# Escherichia coli astC – Succinylornithine transaminase

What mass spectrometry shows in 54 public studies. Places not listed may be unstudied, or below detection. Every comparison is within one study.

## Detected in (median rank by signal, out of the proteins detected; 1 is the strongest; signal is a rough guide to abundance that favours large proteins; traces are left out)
- biofilm; no. 140 of 2100 (2 studies, 56 to 230)
- adhered cells; no. 120 of 1000 (1 study)
- cultured cells (Escherichia coli with Piromyces finnis); no. 310 of 1600 (1 study)
- cultured cells; no. 530 of 1900 (43 studies, middle half 370 to 920)
- cultured cells (Escherichia coli with Escherichia phage hildybeyeler); no. 970 of 2400 (1 study)
- cultured cells (Escherichia coli with Escherichia virus T7); no. 1800 of 2700 (1 study)

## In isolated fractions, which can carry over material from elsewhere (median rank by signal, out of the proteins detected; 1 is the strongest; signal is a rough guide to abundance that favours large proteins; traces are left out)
- cultured cells, soluble high molecular weight fraction; no. 500 of 1800 (1 study)

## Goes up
- CP4-57 prophage deletion vs wild type, mid-log in LB — Escherichia coli BW25113 cultures — 2.1-fold (n=3)
- ssrA deletion vs wild type, mid-log in LB — Escherichia coli BW25113 cultures — 2-fold (n=3)
- ssrA deletion vs wild type, both with pMW118 vector — Escherichia coli BW25113 cultures carrying the pMW118 vector — 3.7-fold (n=3)
- rpoB H526Y mutant vs wild type — Escherichia coli MG1655 cultures grown to mid-log phase — 1.9-fold (n=3)
- relA spoT double mutant vs wild type — Escherichia coli MG1655 cultures grown to mid-log phase — 2-fold (n=3)
- early stationary phase vs exponential phase — Escherichia coli K-12 DH5α cells grown in M9LB medium — 1.3-fold (n=3)
- hfq deletion vs wild type — Escherichia coli K-12 MG1655 cells grown in Gutnick minimal medium and nitrogen-starved for 24 h — 1.6-fold (n=3)
- 5x rnpA49 amplification vs rnpA49 parent, both at 30 C — Escherichia coli K-12 MG1655 cultures — 1.6-fold (n=2)
- 5x rnpA49 amplification vs rnpA49 parent, both at 40 C — Escherichia coli K-12 MG1655 cultures — 1.5-fold (n=2)
- glucose plus casamino acids vs glucose only, wild type — Escherichia coli BW25113 cells grown in M9 minimal medium — 1.8-fold (n=3)
- tolC ybjP double deletion vs wild type, stationary phase — Escherichia coli BW25113 cells grown in Mueller Hinton broth, stationary phase — 2.5-fold (n=3)

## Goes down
- TMN vs water control — biofilms of Escherichia coli strain Ec223 — 2-fold (n=4)
- TMN vs water control — biofilms of Escherichia coli strain Ec775 — 1.6-fold (n=4)
- TMN vs water control — biofilms of Escherichia coli variant TMN_2 derived from strain Ec723 — 2-fold (n=4)
- pta mutant vs wild type — Escherichia coli cells — 3.2-fold (n=3)
- editing-deficient IleRS vs wild-type IleRS, both with clpB deletion and valine added — Escherichia coli K-12 cells — 1.7-fold (n=4)
- editing-deficient IleRS vs wild-type IleRS, both with clpB deletion and norvaline added — Escherichia coli K-12 cells — 1.6-fold (n=4)
- valine added vs no addition, editing-deficient IleRS with clpB deletion — Escherichia coli K-12 cells — 1.6-fold (n=4)
- norvaline added vs no addition, editing-deficient IleRS with clpB deletion — Escherichia coli K-12 cells — 1.8-fold (n=4); this study has 2 more such comparisons
- periplasmic hGH production (DsbA signal peptide) vs empty vector — Escherichia coli W3110 Δrha cells carrying a rhamnose-inducible expression vector, grown in LB — 4.9-fold (n=3)
- periplasmic hGH production (Hbp signal peptide) vs empty vector — Escherichia coli W3110 Δrha cells carrying a rhamnose-inducible expression vector, grown in LB — 5.1-fold (n=3)
- periplasmic hGH production (OmpA signal peptide) vs empty vector — Escherichia coli W3110 Δrha cells carrying a rhamnose-inducible expression vector, grown in LB — 4.3-fold (n=3)
- periplasmic hGH production (PhoA signal peptide) vs empty vector — Escherichia coli W3110 Δrha cells carrying a rhamnose-inducible expression vector, grown in LB — 2.2-fold (n=3)
- 90 min outgrowth vs stationary phase (0 min) — Escherichia coli K-12 cells growing in LB — 7.1-fold (n=2)
- miaA deletion vs wild type — extraintestinal pathogenic Escherichia coli strain UTI89 grown in LB to mid-log phase — quantified only in wild type (n=3)
- sdsR deletion vs wild type — Escherichia coli K-12 MG1655 cells grown in Gutnick minimal medium and nitrogen-starved for 24 h — 1.4-fold (n=3)
- reduced CM-AMP1 (sub-lethal) vs untreated — Escherichia coli K-12 cultures — 1.6-fold (n=5)
- lon E240K suppressor vs rnpA49 parent, both at 30 C — Escherichia coli K-12 MG1655 cultures — 2.2-fold (n=2)
- lon E240K suppressor vs rnpA49 parent, both at 40 C — Escherichia coli K-12 MG1655 cultures — 2.1-fold (n=2)
- glucose plus casamino acids vs glucose only, argR deletion — Escherichia coli BW25113 cells grown in M9 minimal medium — quantified only in argR glucose (n=3)
- 0.05 mM IPTG vs no IPTG, phaB plasmid — engineered E. coli strain MX203 cultures — 2.6-fold (n=3)
- 0.5 mM IPTG vs no IPTG, phaB plasmid — engineered E. coli strain MX203 cultures — 5.6-fold (n=3)

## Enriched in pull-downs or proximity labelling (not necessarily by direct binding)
- Resc4 pull-down vs column without bait — soluble lysate of Escherichia coli on Ni-NTA columns — quantified only in Resc4 bait (n=2)
- DXPS pull-down vs blank control — pull-downs from Escherichia coli MG1655 lysate with His-tag immobilized DXPS — 28-fold (n=3, technical repeats)